Proteins in human cheek swab (buccal epithelial) cell extracts from adult men

Cells were brushed from the inside of the cheek of adult men, some with schizophrenia and some healthy controls, and their protein extracts were profiled by label-free mass spectrometry. The patients were taking their prescribed antipsychotic medication. A cheek swab collects mostly shed surface cells of the non-keratinized oral lining, together with saliva and the immune cells it carries. The extraction method mainly recovers soluble, cytoplasmic proteins, so nuclear proteins are under-represented.

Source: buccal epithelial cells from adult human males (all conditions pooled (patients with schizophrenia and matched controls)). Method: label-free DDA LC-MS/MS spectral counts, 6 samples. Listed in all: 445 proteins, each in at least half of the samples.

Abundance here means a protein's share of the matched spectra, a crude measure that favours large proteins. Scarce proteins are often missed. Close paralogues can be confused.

Gene,Share (%)
S100A9,7.2
ANXA1,2.7
S100A8,2.4
ALB,2.1
AMY1A,2.1
CSTB,1.9
HSPB1,1.9
SPRR3,1.9
IVL,1.6
CSTA,1.4
CRNN,1.4
SFN,1.1
KRT14,0.96
PPL,0.93
ACTG1,0.88
ANXA2,0.87
LYZ,0.81
AHNAK,0.81
CALML3,0.78
KRT5,0.77
SBSN,0.74
LGALS7,0.71
LMNA,0.69
TGM3,0.65
KRT4,0.63
TF,0.61
SCEL,0.57
ECM1,0.57
AZGP1,0.55
CRYAB,0.54
PIP,0.53
P4HB,0.52
KRT19,0.51
CAST,0.51
GSTP1,0.5
HSPA5,0.49
TAGLN2,0.48
KRT13,0.48
YWHAZ,0.48
H4C1,0.46
FABP5,0.44
TXN,0.43
H2BC5,0.4
PRDX1,0.4
UBA52,0.38
CALML5,0.38
CALM1,0.38
SMR3B,0.37
TPM4,0.37
NUCB2,0.37
H2AC18,0.36
HSPA8,0.36
ENO1,0.36
ZG16B,0.35
RPLP2,0.34
ACTN4,0.34
PRDX6,0.33
CKAP4,0.33
SERPINB5,0.33
ALDOA,0.33
S100A11,0.32
PSME1,0.32
TMOD3,0.32
KRT16,0.32
CST4,0.32
KRT6A,0.32
PPIA,0.31
ANXA8L1,0.31
DSP,0.31
YWHAE,0.3
PIGR,0.3
GAPDH,0.3
A2ML1,0.3
IGHA1,0.29
S100A6,0.28
MYL12A,0.28
S100A16,0.28
HRNR,0.28
IL1RN,0.27
BPIFA2,0.27
DBI,0.26
ERO1A,0.26
SERPINB3,0.26
MARCKS,0.26
CAPNS1,0.25
CFL1,0.25
EZR,0.25
PLIN3,0.25
H3-3A,0.25
PRDX5,0.25
APOA1,0.24
LGALS3,0.24
RPS18,0.24
HSPA1A,0.24
RPS19,0.24
NHERF1,0.23
PDIA3,0.23
ANXA5,0.23
TPI1,0.23
CA6,0.23
S100A14,0.22
HEBP2,0.22
SERPINA1,0.22
SPINK5,0.22
DCTN2,0.2
PGAM1,0.2
RPSA,0.2
H1-4,0.2
EEF1D,0.2
PEBP1,0.2
IGKC,0.2
HSPE1,0.2
NSFL1C,0.2
DSC2,0.19
RAD23B,0.19
DMBT1,0.19
TPD52L2,0.19
CAPG,0.19
SERBP1,0.19
STIP1,0.18
SCP2,0.18
EEF1B2,0.18
CALR,0.18
LTF,0.18
S100A10,0.18
DSG1,0.18
CHMP4B,0.18
YBX3,0.18
ATP5F1B,0.18
CLTB,0.18
CDH1,0.18
H1-5,0.18
KRT8,0.18
HTN1,0.18
RPS25,0.17
MUC7,0.17
MUC21,0.16
SERPINB1,0.16
TPPP3,0.16
MYL6,0.16
PDIA6,0.16
RAB11B,0.16
JUP,0.16
PGD,0.15
DSG3,0.15
LDHA,0.15
FAM25A,0.15
PGK1,0.15
PFN1,0.15
VIM,0.15
PRKCSH,0.15
NACA,0.14
RPS10,0.14
ARPC5L,0.14
ATP5PD,0.14
ERP29,0.14
TRIM29,0.14
YWHAB,0.13
EIF5A,0.13
ATP5F1A,0.13
EEF1A1,0.13
ANXA3,0.13
P0DOX5,0.13
PRDX2,0.13
COX5B,0.13
LAD1,0.13
COX4I1,0.13
HNRNPA2B1,0.13
HDGF,0.13
PRR27,0.13
RPS5,0.12
TGM1,0.12
RPS12,0.12
AK2,0.12
CANX,0.12
TPM3,0.12
SLC25A5,0.12
RAB1A,0.12
P0DOX8,0.12
PRR4,0.12
CST5,0.12
ATP6V1E1,0.12
S100A7,0.12
S100A2,0.12
BICDL2,0.11
GSN,0.11
DCD,0.11
SH3BGRL,0.11
TPD52,0.11
ENSA,0.11
LRRFIP2,0.11
TMSB4X,0.11
EIF3J,0.11
MDH2,0.11
SH3BGRL3,0.11
HSPD1,0.11
TMPRSS11E,0.11
COX6B1,0.11
RPS13,0.1
BAG3,0.1
CALU,0.1
VSNL1,0.1
CRABP2,0.1
DMKN,0.1
ENDOU,0.1
PDCD10,0.1
UBE2N,0.1
HBB,0.1
TALDO1,0.099
KLK10,0.099
ST13P5,0.099
SSR1,0.099
ADIRF,0.096
NAPA,0.095
FAM162A,0.094
TACSTD2,0.093
CYCS,0.093
UBE2L3,0.093
EIF4H,0.09
S100A12,0.089
MT-CO2,0.089
TPT1,0.087
CKMT1A,0.086
GC,0.086
SARG,0.086
LY6D,0.086
HNRNPC,0.086
TMED9,0.085
TPD52L1,0.085
CST3,0.084
CLIC1,0.083
PEA15,0.083
ARPC3,0.083
RPS21,0.082
MTPN,0.082
IGLC2,0.081
SET,0.08
BASP1,0.08
JCHAIN,0.078
ARF1,0.078
MPO,0.077
UQCRB,0.077
SERPINB13,0.076
UBE2V1,0.075
KRT78,0.075
PSME2,0.075
CMPK1,0.075
ARPC4,0.074
NPM1,0.073
TBCA,0.073
MGP,0.073
CST1,0.073
AHNAK2,0.072
ATP5IF1,0.072
CBR1,0.07
PLS3,0.07
ZNF185,0.07
S100A13,0.07
ARPC5,0.069
LRRC59,0.069
COX5A,0.069
NME1,0.069
B2M,0.068
RPS14,0.067
C1QBP,0.067
BLVRB,0.067
STX7,0.067
PARK7,0.067
YWHAQ,0.066
PKM,0.066
RAB10,0.066
PPIB,0.065
CASP14,0.064
LCN1,0.064
CTSB,0.064
RPL38,0.063
IMUP,0.062
RPL29,0.062
HSP90AA1,0.062
PRSS8,0.062
PDCD6,0.061
ORM1,0.061
FLG2,0.06
CST2,0.06
S100A4,0.06
IL18,0.06
PSMB1,0.06
FUS,0.06
RPL23A,0.059
KRT18,0.059
RPL12,0.059
CTTN,0.058
JPT1,0.058
CAPZA1,0.058
CYB5A,0.057
CLIC3,0.057
ARHGDIA,0.057
APOH,0.056
CLCA4,0.056
CDV3,0.055
COX6C,0.055
PDAP1,0.055
DNAJB1,0.055
EPS8L1,0.055
TXNDC17,0.054
AIF1L,0.054
NUCB1,0.054
FLG,0.054
RPS17,0.053
SOD1,0.053
RPL22,0.053
MUCL1,0.053
MCFD2,0.052
RPS28,0.051
MAPT,0.051
ATP5PF,0.051
ATP6V1G1,0.05
CHMP2A,0.05
LMO7,0.05
IGKV3-20,0.05
KRT6B,0.049
RPL10A,0.047
GLTP,0.047
TMED10,0.046
TMED2,0.045
RPL35,0.044
FAM3D,0.044
BCAP31,0.043
HMGB1,0.043
STX12,0.042
ERH,0.042
SRSF2,0.042
NCCRP1,0.041
UBQLN1,0.041
GLO1,0.04
CD9,0.039
BTF3,0.039
NME2P1,0.039
RPS3A,0.038
KLK13,0.038
ATP6V1F,0.038
SEC61B,0.038
DSC1,0.038
P0DOX2,0.038
LCN2,0.037
CAP1,0.037
EFHD2,0.037
SRSF3,0.037
HMGB2,0.036
HSBP1,0.036
LPO,0.036
NDUFB10,0.036
CYB5B,0.036
ARF6,0.035
SUMO2,0.035
ATP5F1D,0.035
HNRNPD,0.035
RPL26L1,0.035
VPS4B,0.035
CTSD,0.034
CLU,0.034
KRT17,0.034
TIMM13,0.034
CHP1,0.034
RPS15,0.034
ATP5PO,0.034
SNCG,0.034
PRXL2A,0.033
FKBP1A,0.033
UFM1,0.033
TMPRSS11B,0.033
TCN1,0.033
CAMP,0.033
PDLIM2,0.032
A1BG,0.031
GID8,0.031
AKR1A1,0.031
KGD4,0.03
DYNLRB1,0.03
SRI,0.03
VDAC2,0.028
PSMD4,0.028
IST1,0.028
TRIP10,0.028
KRT77,0.028
EMD,0.028
TMEM40,0.028
BLMH,0.026
RNASE7,0.026
YBX1,0.026
HMGA1,0.026
PRSS27,0.026
ST13P4,0.026
VAT1,0.025
RPLP0,0.025
RBMX,0.025
EIF4B,0.025
SPINT1,0.024
TTR,0.024
SKP1,0.024
ARG1,0.023
PSMD7,0.023
NEDD8,0.023
VAPA,0.022
NAP1L4,0.022
AK3,0.021
TMEM109,0.021
PSMB7,0.019
HPX,0.019
PI3,0.019
MACROH2A1,0.019
PGRMC2,0.019
TMED4,0.019
ALDH3A1,0.019
H1-0,0.019
CHMP5,0.019
CHMP1B,0.019
RPL13,0.019
BANF1,0.018
PYM1,0.018
FTH1,0.018
RTN4,0.018
DSTN,0.018
ULBP2,0.015
RPL19,0.015
HSP90AB1,0.015
PFDN4,0.015
HINT1,0.015
RHOA,0.015
NUCKS1,0.015
RALA,0.015
PFDN2,0.015
YWHAG,0.015
PSMB2,0.014
SERPINB12,0.014
APOA4,0.014
DDRGK1,0.014
MANF,0.014
KLK11,0.012
ATP5ME,0.012
NDUFA8,0.012
TIMP1,0.012
IGKV2D-26,0.012
BTF3L4,0.012
FIS1,0.012

Values are each protein's share of all spectra in the pooled extracts, not absolute amounts. The calcium-binding pair S100-A8 and S100-A9 (calprotectin) ranks near the top; neutrophils make it, but so does the oral squamous epithelium in large amounts. The mucosal keratins K4 and K13, the stratified-epithelium keratins K5 and K14, and cornified-envelope components such as involucrin, cornulin, SPRR3, periplakin, sciellin and transglutaminase 3 mark the squamous lining. Saliva contributes alpha-amylase, lysozyme, prolactin-inducible protein, zinc-alpha-2-glycoprotein and IgA, and albumin and transferrin probably come from saliva or traces of blood.